Desmoglein-1 (DSG1) in Homo sapiens

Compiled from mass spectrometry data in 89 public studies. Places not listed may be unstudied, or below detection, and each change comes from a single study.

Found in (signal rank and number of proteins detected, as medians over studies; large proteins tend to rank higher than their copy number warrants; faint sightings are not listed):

skin epidermis	#9 of 240 (1 study)
stratum corneum	#33 of 1800 (2 studies, 8 to 58)
epidermis	#40 of 1400 (6 studies, 7 to 270)
sweat	#40 of 920 (2 studies, 38 to 42)
fingerprint skin	#11 of 57 (1 study)
organotypic epidermis	#120 of 6700 (1 study)
skin	#71 of 1800 (16 studies, middle half 48 to 140)
skin organoid epidermis	#190 of 7100 (1 study)
epidermis of skin equivalent	#170 of 3700 (1 study)
gingiva	#110 of 1400 (1 study)
skin dermal-epidermal junction	#97 of 920 (1 study)
cervix	#90 of 460 (1 study)
melanoma	#370 of 6100 (2 studies, 350 to 380)
municipal wastewater influent (microbial community with Homo sapiens)	#510 of 9000 (1 study)
saliva	#130 of 520 (17 studies, middle half 110 to 220)
buccal epithelial cells	#130 of 440 (1 study)
saliva (microbial community with Homo sapiens)	#230 of 1200 (2 studies, 100 to 350)
sputum	#280 of 1800 (3 studies, 240 to 430)
dermis	#350 of 2500 (2 studies, 160 to 550)
head and neck squamous cell carcinoma tumor	#770 of 9200 (1 study)
vagina (microbial community with Homo sapiens)	#230 of 520 (1 study)
oral squamous cell carcinoma	#740 of 4600 (1 study)
wound fluid	#340 of 750 (1 study)
dermal interstitial fluid	#400 of 900 (1 study)
melanoma tumor	#730 of 2700 (1 study)
esophagus	#740 of 2800 (6 studies, 370 to 3400)
gingival crevicular fluid (Homo sapiens with microbial community)	#750 of 2500 (1 study)
outer foreskin	#380 of 600 (1 study)
gingival crevicular fluid	#570 of 880 (1 study)
ocular surface	#880 of 1600 (1 study)
tumor interstitial fluid	#1200 of 2200 (1 study)
dental plaque (microbial community with Homo sapiens)	#1200 of 2500 (1 study)
oral squamous cell carcinoma tissue	#1100 of 1700 (1 study)
HGEK-16 gingival keratinocytes (Homo sapiens with Aggregatibacter aphrophilus)	#1800 of 3300 (1 study)
HGEK-16 gingival keratinocytes (Homo sapiens with Aggregatibacter aphrophilus with Aggregatibacter actinomycetemcomitans)	#1800 of 3300 (1 study)
keratinocytes	#2300 of 4900 (1 study)
skin tumor	#2800 of 6500 (1 study)
HGEK-16 gingival keratinocytes (Homo sapiens with Aggregatibacter actinomycetemcomitans)	#2100 of 3300 (1 study)
tonsil	#2700 of 5000 (1 study)
A431 cells	#2600 of 4400 (1 study)
dermal fibroblasts	#3800 of 5900 (1 study)
N/TERT-1 keratinocytes	#4800 of 6900 (1 study)

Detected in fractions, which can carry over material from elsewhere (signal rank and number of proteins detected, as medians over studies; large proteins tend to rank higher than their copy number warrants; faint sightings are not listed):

skin, amyloid fibril extract	#16 of 1900 (1 study)
skin, soluble ECM extract	#37 of 700 (1 study)
salivary pellicle, 3-min pellicle	#28 of 350 (1 study)
salivary pellicle, pellicle	#36 of 450 (1 study)
saliva, extracellular vesicles	#110 of 660 (3 studies, 72 to 130)
keratinocytes, culture medium	#330 of 1200 (1 study)

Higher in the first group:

1 month after non-surgical periodontal treatment vs before treatment — saliva of adults with stage III grade C periodontitis — 1.6x (n=10)
abrocitinib 4 weeks vs before treatment, lesional skin — skin tape strips from adults with moderate-to-severe atopic dermatitis, abrocitinib arm — 2.2x (n=11)

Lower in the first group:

active eosinophilic esophagitis vs controls without active disease — esophageal biopsies from people — 16x (n=15)
eosinophilic esophagitis vs healthy control — esophageal epithelial biopsies from adults — 1.5x (n=10)
lesional vs non-lesional skin of psoriasis patients — laser-microdissected inner epidermis (excluding stratum corneum) of human skin biopsies — 1.9x (n=8)
lesional psoriasis skin vs healthy control skin — laser-microdissected inner epidermis (excluding stratum corneum) of human skin biopsies — 1.9x (n=8)
lesional vs normally looking skin of psoriasis patients — skin biopsies of human volunteers and psoriasis patients — 1.9x (n=5)